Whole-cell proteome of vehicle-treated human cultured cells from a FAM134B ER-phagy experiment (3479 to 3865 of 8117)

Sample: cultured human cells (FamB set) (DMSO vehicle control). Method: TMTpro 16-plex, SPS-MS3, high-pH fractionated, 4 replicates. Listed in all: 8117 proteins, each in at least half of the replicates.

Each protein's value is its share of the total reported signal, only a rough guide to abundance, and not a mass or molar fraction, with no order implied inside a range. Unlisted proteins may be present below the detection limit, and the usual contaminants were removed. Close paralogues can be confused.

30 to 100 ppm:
gene	description
ABCC5	ATP-binding cassette sub-family C member 5
ACADS	Short-chain specific acyl-CoA dehydrogenase, mitochondrial
ACOT13	Acyl-coenzyme A thioesterase 13
ACTR8	Actin-related protein 8
ACY1	Aminoacylase-1
ADA	Adenosine deaminase
ADPRS	ADP-ribosylhydrolase ARH3
AFAP1	Actin filament-associated protein 1
AIFM2	Ferroptosis suppressor protein 1
AKAP17A	A-kinase anchor protein 17A
AKR7A2	Aflatoxin B1 aldehyde reductase member 2
ALG9	Alpha-1,2-mannosyltransferase ALG9
AMIGO2	Amphoterin-induced protein 2
ANAPC2	Anaphase-promoting complex subunit 2
ANKZF1	tRNA endonuclease ANKZF1
AP3S1	AP-3 complex subunit sigma-1
APBB2	Amyloid beta precursor protein binding family B member 2
APOOL	MICOS complex subunit MIC27
ARFIP1	Arfaptin-1
ARGLU1	Arginine and glutamate-rich protein 1
ARHGEF12	Rho guanine nucleotide exchange factor 12
ARHGEF18	Rho guanine nucleotide exchange factor 18
ASMTL	Probable bifunctional dTTP/UTP pyrophosphatase/methyltransferase protein
ATF2	Cyclic AMP-dependent transcription factor ATF-2
ATG9A	Autophagy-related protein 9A
ATP11C	Phospholipid-transporting ATPase IG
ATP13A1	Endoplasmic reticulum transmembrane helix translocase
ATP13A3	Polyamine-transporting ATPase 13A3
ATRIP	ATR-interacting protein
BANF1	Barrier-to-autointegration factor
BBX	HMG box transcription factor BBX
BCKDHA	2-oxoisovalerate dehydrogenase subunit alpha, mitochondrial
BCL2L13	Bcl-2-like protein 13
BEND3	BEN domain-containing protein 3
BIRC5	Baculoviral IAP repeat-containing protein 5
BRAP	BRCA1-associated protein
BRCA2	Breast cancer type 2 susceptibility protein
BTF3L4	Transcription factor BTF3 homolog 4
C11orf54	Ester hydrolase C11orf54
C1orf198	Uncharacterized protein C1orf198
C2orf49	Ashwin
C3orf38	Uncharacterized protein C3orf38
CABIN1	Calcineurin-binding protein cabin-1
CACNA2D1	Voltage-dependent calcium channel subunit alpha-2/delta-1
CALCOCO1	Calcium-binding and coiled-coil domain-containing protein 1
CAMK1	Calcium/calmodulin-dependent protein kinase type 1
CARHSP1	Calcium-regulated heat-stable protein 1
CARMIL1	F-actin-uncapping protein LRRC16A
CCNK	Cyclin-K
CD2BP2	CD2 antigen cytoplasmic tail-binding protein 2
CD47	Leukocyte surface antigen CD47
CDC45	Cell division control protein 45 homolog
CDCA5	Sororin
CDH13	Cadherin-13
CDK7	Cyclin-dependent kinase 7
CEP97	Centrosomal protein of 97 kDa
CGAS	Cyclic GMP-AMP synthase
CHUK	Inhibitor of nuclear factor kappa-B kinase subunit alpha
CKS1B	Cyclin-dependent kinases regulatory subunit 1
CLK2	Dual specificity protein kinase CLK2
CLP1	Polyribonucleotide 5'-hydroxyl-kinase Clp1
CMPK1	UMP-CMP kinase
CNOT9	CCR4-NOT transcription complex subunit 9
COBLL1	Cordon-bleu protein-like 1
COG6	Conserved oligomeric Golgi complex subunit 6
COL6A2	Collagen alpha-2(VI) chain
COMMD3	COMM domain-containing protein 3
COPS7A	COP9 signalosome complex subunit 7a
COPZ1	Coatomer subunit zeta-1
COX15	Heme A synthase COX15
COX7C	Cytochrome c oxidase subunit 7C, mitochondrial
CRACR2A	EF-hand calcium-binding domain-containing protein 4B
CREB1	Cyclic AMP-responsive element-binding protein 1
CSTB	Cystatin-B
CWC25	Pre-mRNA-splicing factor CWC25 homolog
CWF19L2	CWF19-like protein 2
CYB5B	Cytochrome b5 type B
CYLD	Ubiquitin carboxyl-terminal hydrolase CYLD
DCBLD2	Discoidin, CUB and LCCL domain-containing protein 2
DCK	Deoxycytidine kinase
DCP1A	mRNA-decapping enzyme 1A
DENND5B	DENN domain-containing protein 5B
DNAJB12	DnaJ homolog subfamily B member 12
DNAJC21	DnaJ homolog subfamily C member 21
DNAL1	Dynein axonemal light chain 1
DPH2	2-(3-amino-3-carboxypropyl)histidine synthase subunit 2
DSN1	Kinetochore-associated protein DSN1 homolog
DTL	Denticleless protein homolog
DUSP3	Dual specificity protein phosphatase 3
DVL2	Segment polarity protein dishevelled homolog DVL-2
DYNLL2	Dynein light chain 2, cytoplasmic
DYNLRB1	Dynein light chain roadblock-type 1
ECT2	Protein ECT2
EEF1E1	Eukaryotic translation elongation factor 1 epsilon-1
EGLN1	Egl nine homolog 1
EIF4ENIF1	Eukaryotic translation initiation factor 4E transporter
ELFN1	Protein ELFN1
ELOC	Elongin-C
EMC7	Endoplasmic reticulum membrane protein complex subunit 7
EMC8	ER membrane protein complex subunit 8
ENOPH1	Enolase-phosphatase E1
ENY2	Transcription and mRNA export factor ENY2
EPDR1	Mammalian ependymin-related protein 1
EPHB4	Ephrin type-B receptor 4
ERI3	ERI1 exoribonuclease 3
EZH2	Histone-lysine N-methyltransferase EZH2
FER	Tyrosine-protein kinase Fer
FKBP2	Peptidyl-prolyl cis-trans isomerase FKBP2
FLAD1	FAD synthase
FMR1	Fragile X messenger ribonucleoprotein 1
FSD1	Fibronectin type III and SPRY domain-containing protein 1
FUNDC2	FUN14 domain-containing protein 2
GBE1	1,4-alpha-glucan-branching enzyme
GDPD1	Lysophospholipase D GDPD1
GID8	Glucose-induced degradation protein 8 homolog
GINS1	DNA replication complex GINS protein PSF1
GIT1	ARF GTPase-activating protein GIT1
GMPPA	Mannose-1-phosphate guanylyltransferase regulatory subunit alpha
GNAI3	Guanine nucleotide-binding protein G(i) subunit alpha-3
GNB1	Guanine nucleotide-binding protein G(I)/G(S)/G(T) subunit beta-1
GNG12	Guanine nucleotide-binding protein G(I)/G(S)/G(O) subunit gamma-12
GOLGA5	Golgin subfamily A member 5
GPN1	GPN-loop GTPase 1
GPR107	Protein GPR107
GSDME	Gasdermin-E
GSTM4	Glutathione S-transferase Mu 4
GYG1	Glycogenin-1
H3-3A	Histone H3.3
HACD2	Very-long-chain (3R)-3-hydroxyacyl-CoA dehydratase 2
HAUS6	HAUS augmin-like complex subunit 6
HAX1	HCLS1-associated protein X-1
HIF1AN	Hypoxia-inducible factor 1-alpha inhibitor
HJURP	Holliday junction recognition protein
HLA-C	HLA class I histocompatibility antigen, C alpha chain
HMGA2	High mobility group protein HMGI-C
HMGCL	Hydroxymethylglutaryl-CoA lyase, mitochondrial
HPCAL1	Hippocalcin-like protein 1
HS1BP3	HCLS1-binding protein 3
HSD17B7	3-keto-steroid reductase/17-beta-hydroxysteroid dehydrogenase 7
HSDL1	Inactive hydroxysteroid dehydrogenase-like protein 1
HSF1	Heat shock factor protein 1
HTRA2	Serine protease HTRA2, mitochondrial
IBA57	Iron-sulfur cluster assembly factor IBA57, mitochondrial
IDH2	Isocitrate dehydrogenase [NADP], mitochondrial
IFIT5	Interferon-induced protein with tetratricopeptide repeats 5
IFT81	Intraflagellar transport protein 81 homolog
IGSF3	Immunoglobulin superfamily member 3
IGSF8	Immunoglobulin superfamily member 8
INPP5F	Phosphatidylinositide phosphatase SAC2
INTS11	Integrator complex subunit 11
INTS9	Integrator complex subunit 9
IRF2BP2	Interferon regulatory factor 2-binding protein 2
ISCA1	Iron-sulfur cluster assembly 1 homolog, mitochondrial
ISG20L2	Interferon-stimulated 20 kDa exonuclease-like 2
ITGB5	Integrin beta-5
KANSL3	KAT8 regulatory NSL complex subunit 3
KAT6A	Histone acetyltransferase KAT6A
KAT8	Histone acetyltransferase KAT8
KCTD9	BTB/POZ domain-containing protein KCTD9
KHDRBS3	KH domain-containing, RNA-binding, signal transduction-associated protein 3
KIF7	Kinesin-like protein KIF7
KIFBP	KIF-binding protein
KYAT3	Kynurenine--oxoglutarate transaminase 3
L1RE1	LINE-1 retrotransposable element ORF1 protein
LCLAT1	Lysocardiolipin acyltransferase 1
LENG8	Leukocyte receptor cluster member 8
LGALS3	Galectin-3
LGALSL	Galectin-related protein
LIN9	Protein lin-9 homolog
LMAN2L	VIP36-like protein
LOXL2	Lysyl oxidase homolog 2
LRP6	Low-density lipoprotein receptor-related protein 6
LRRC20	Leucine-rich repeat-containing protein 20
LSM12	Protein LSM12
LSM4	U6 snRNA-associated Sm-like protein LSm4
LZTFL1	Leucine zipper transcription factor-like protein 1
LZTS2	Leucine zipper putative tumor suppressor 2
MAGI1	Membrane-associated guanylate kinase, WW and PDZ domain-containing protein 1
MAP3K2	Mitogen-activated protein kinase kinase kinase 2
MAP4K2	Mitogen-activated protein kinase kinase kinase kinase 2
MASTL	Serine/threonine-protein kinase greatwall
MAVS	Mitochondrial antiviral-signaling protein
MCAT	Malonyl-CoA-acyl carrier protein transacylase, mitochondrial
MEAK7	MTOR-associated protein MEAK7
MECR	Enoyl-[acyl-carrier-protein] reductase, mitochondrial
MED13	Mediator of RNA polymerase II transcription subunit 13
MELK	Maternal embryonic leucine zipper kinase
MELTF	Melanotransferrin
MGST1	Microsomal glutathione S-transferase 1
MINPP1	Multiple inositol polyphosphate phosphatase 1
MIX23	Protein MIX23
MOCS2	Molybdopterin synthase catalytic subunit
MPG	DNA-3-methyladenine glycosylase
MPHOSPH6	M-phase phosphoprotein 6
MPP1	55 kDa erythrocyte membrane protein
MPP2	MAGUK p55 subfamily member 2
MRM1	rRNA methyltransferase 1, mitochondrial
MRPL2	Large ribosomal subunit protein uL2m
MRPL21	Large ribosomal subunit protein bL21m
MRPL4	Large ribosomal subunit protein uL4m
MRPL48	Large ribosomal subunit protein mL48
MRRF	Ribosome-recycling factor, mitochondrial
MSI2	RNA-binding protein Musashi homolog 2
MTX2	Metaxin-2
MXRA7	Matrix-remodeling-associated protein 7
MYO1E	Unconventional myosin-Ie
N4BP2	NEDD4-binding protein 2
NADK2	NAD kinase 2, mitochondrial
NAGA	Alpha-N-acetylgalactosaminidase
NAGK	N-acetyl-D-glucosamine kinase
NBEAL1	Neurobeachin-like protein 1
NCBP2	Nuclear cap-binding protein subunit 2
NCS1	Neuronal calcium sensor 1
NDUFC2	NADH dehydrogenase [ubiquinone] 1 subunit C2
NDUFS4	NADH dehydrogenase [ubiquinone] iron-sulfur protein 4, mitochondrial
NECTIN2	Nectin-2
NFX1	Transcriptional repressor NF-X1
NIN	Ninein
NIPSNAP3A	Protein NipSnap homolog 3A
NKTR	NK-tumor recognition protein
NLE1	Notchless protein homolog 1
NPC1	NPC intracellular cholesterol transporter 1
NR3C1	Glucocorticoid receptor
NRAS	GTPase NRas
NTPCR	Cancer-related nucleoside-triphosphatase
NUP42	Nucleoporin NUP42
OBSL1	Obscurin-like protein 1
OCRL	Inositol polyphosphate 5-phosphatase OCRL
ORC1	Origin recognition complex subunit 1
ORC6	Origin recognition complex subunit 6
OSGEPL1	tRNA N6-adenosine threonylcarbamoyltransferase, mitochondrial
OTUD6B	Deubiquitinase OTUD6B
OTULIN	Ubiquitin thioesterase otulin
PALM3	Paralemmin-3
PAM16	Mitochondrial import inner membrane translocase subunit TIM16
PAPOLG	Poly(A) polymerase gamma
PARG	Poly(ADP-ribose) glycohydrolase
PDE4DIP	Myomegalin
PDLIM2	PDZ and LIM domain protein 2
PEX11B	Peroxisomal membrane protein 11B
PFDN4	Prefoldin subunit 4
PFKFB3	6-phosphofructo-2-kinase/fructose-2,6-bisphosphatase 3
PGRMC2	Membrane-associated progesterone receptor component 2
PIGO	GPI ethanolamine phosphate transferase 3, catalytic subunit
PIR	Pirin
PLCD3	1-phosphatidylinositol 4,5-bisphosphate phosphodiesterase delta-3
PLEK2	Pleckstrin-2
PMS1	PMS1 protein homolog 1
PNPO	Pyridoxine-5'-phosphate oxidase
POGLUT2	Protein O-glucosyltransferase 2
POLB	DNA polymerase beta
POLR2D	DNA-directed RNA polymerase II subunit RPB4
PON2	Serum paraoxonase/arylesterase 2
PPCS	Phosphopantothenate--cysteine ligase
PQBP1	Polyglutamine-binding protein 1
PRKAB2	5'-AMP-activated protein kinase subunit beta-2
PRKCQ	Protein kinase C theta type
PRPS2	Ribose-phosphate pyrophosphokinase 2
PTGR2	Prostaglandin reductase 2
PTGR3	Prostaglandin reductase 3
PTPRM	Receptor-type tyrosine-protein phosphatase mu
PURB	Transcriptional regulator protein Pur-beta
PWP1	Periodic tryptophan protein 1 homolog
QDPR	Dihydropteridine reductase
QTRT1	Queuine tRNA-ribosyltransferase catalytic subunit 1
RAB22A	Ras-related protein Rab-22A
RAB2A	Ras-related protein Rab-2A
RAB3B	Ras-related protein Rab-3B
RAB9A	Ras-related protein Rab-9A
RABGEF1	Rab5 GDP/GTP exchange factor
RALA	Ras-related protein Ral-A
RAVER1	Ribonucleoprotein PTB-binding 1
RBBP7	Histone-binding protein RBBP7
RBL1	Retinoblastoma-like protein 1
RBM15B	Putative RNA-binding protein 15B
RBM5	RNA-binding protein 5
RECQL4	ATP-dependent DNA helicase Q4
RECQL5	ATP-dependent DNA helicase Q5
RETREG1	Reticulophagy regulator 1
RFX1	MHC class II regulatory factor RFX1
RHOF	Rho-related GTP-binding protein RhoF
RMC1	Regulator of MON1-CCZ1 complex
RNF214	RING finger protein 214
RNF216	E3 ubiquitin-protein ligase RNF216
RNPS1	RNA-binding protein with serine-rich domain 1
ROBO1	Roundabout homolog 1
RPA2	Replication protein A 32 kDa subunit
RPP40	Ribonuclease P protein subunit p40
RTCA	RNA 3'-terminal phosphate cyclase
S100A16	Protein S100-A16
S100A2	Protein S100-A2
SAP130	Histone deacetylase complex subunit SAP130
SCML2	Sex comb on midleg-like protein 2
SCRN3	Secernin-3
SDE2	Splicing regulator SDE2
SEC61B	Protein transport protein Sec61 subunit beta
SEC62	Translocation protein SEC62
SERPINB1	Leukocyte elastase inhibitor
SETD1A	Histone-lysine N-methyltransferase SETD1A
SGO2	Shugoshin 2
SGTB	Small glutamine-rich tetratricopeptide repeat-containing protein beta
SH3BGRL	Adapter SH3BGRL
SH3GLB2	Endophilin-B2
SIRT1	NAD-dependent protein deacetylase sirtuin-1
SKA3	Spindle and kinetochore-associated protein 3
SLC12A7	Solute carrier family 12 member 7
SLC25A22	Mitochondrial glutamate carrier 1
SLC2A1	Solute carrier family 2, facilitated glucose transporter member 1
SLC35B2	Adenosine 3'-phospho 5'-phosphosulfate transporter 1
SLC38A10	Solute carrier family 38 member 10
SLC5A3	Sodium/myo-inositol cotransporter
SLFN5	Schlafen family member 5
SMAD4	Mothers against decapentaplegic homolog 4
SNX12	Sorting nexin-12
SOS1	Son of sevenless homolog 1
SP3	Transcription factor Sp3
SPC25	Kinetochore protein Spc25
SPIN1	Spindlin-1
STEAP3	Metalloreductase STEAP3
STEEP1	STING ER exit protein
STX4	Syntaxin-4
SURF2	Surfeit locus protein 2
SYF2	Pre-mRNA-splicing factor SYF2
SYTL4	Synaptotagmin-like protein 4
TAF5	Transcription initiation factor TFIID subunit 5
TAF7	Transcription initiation factor TFIID subunit 7
TANC2	Protein TANC2
TANGO6	Transport and Golgi organization protein 6 homolog
TAP1	Antigen peptide transporter 1
TBC1D10B	TBC1 domain family member 10B
TBC1D22A	TBC1 domain family member 22A
TCEAL4	Transcription elongation factor A protein-like 4
TCF25	Ribosome quality control complex subunit TCF25
TEFM	Transcription elongation factor, mitochondrial
TGIF2LX	Homeobox protein TGIF2LX
TGS1	Trimethylguanosine synthase
THAP12	52 kDa repressor of the inhibitor of the protein kinase
THG1L	Probable tRNA(His) guanylyltransferase
TIMM13	Mitochondrial import inner membrane translocase subunit Tim13
TLE3	Transducin-like enhancer protein 3
TLK2	Serine/threonine-protein kinase tousled-like 2
TMA16	Translation machinery-associated protein 16
TMED5	Transmembrane emp24 domain-containing protein 5
TMEM97	Sigma intracellular receptor 2
TNIP1	TNFAIP3-interacting protein 1
TOR1AIP2	Torsin-1A-interacting protein 2
TPM3	Tropomyosin alpha-3 chain
TPMT	Thiopurine S-methyltransferase
TPST1	Protein-tyrosine sulfotransferase 1
TRAF1	TNF receptor-associated factor 1
TRIM21	E3 ubiquitin-protein ligase TRIM21
TRIM26	Tripartite motif-containing protein 26
TRIR	Telomerase RNA component interacting RNase
TRMT2A	tRNA (uracil-5-)-methyltransferase homolog A
TST	Thiosulfate sulfurtransferase
TTC5	Tetratricopeptide repeat protein 5
TUBA3D	Tubulin alpha-3D chain
TUBGCP4	Gamma-tubulin complex component 4
TXNDC17	Thioredoxin domain-containing protein 17
TYK2	Non-receptor tyrosine-protein kinase TYK2
UAP1L1	UDP-N-acetylhexosamine pyrophosphorylase-like protein 1
UBE2J1	Ubiquitin-conjugating enzyme E2 J1
UBE3C	Ubiquitin-protein ligase E3C
UBN1	Ubinuclein-1
UBXN4	UBX domain-containing protein 4
UBXN7	UBX domain-containing protein 7
UFM1	Ubiquitin-fold modifier 1
UFSP2	Ufm1-specific protease 2
UIMC1	BRCA1-A complex subunit RAP80
UQCRQ	Cytochrome b-c1 complex subunit 8
UROD	Uroporphyrinogen decarboxylase
UXS1	UDP-glucuronic acid decarboxylase 1
VPS13D	Intermembrane lipid transfer protein VPS13D
VPS29	Vacuolar protein sorting-associated protein 29
VPS4A	Vacuolar protein sorting-associated protein 4A
VPS50	Syndetin
WAC	WW domain-containing adapter protein with coiled-coil
WDR59	GATOR2 complex protein WDR59
WDR77	Methylosome protein WDR77
WIZ	Protein Wiz
YIPF3	Protein YIPF3
ZFYVE16	Zinc finger FYVE domain-containing protein 16
ZFYVE19	Abscission/NoCut checkpoint regulator
ZHX1	Zinc fingers and homeoboxes protein 1
ZNF292	Zinc finger protein 292
ZNF407	Zinc finger protein 407
ZNF608	Zinc finger protein 608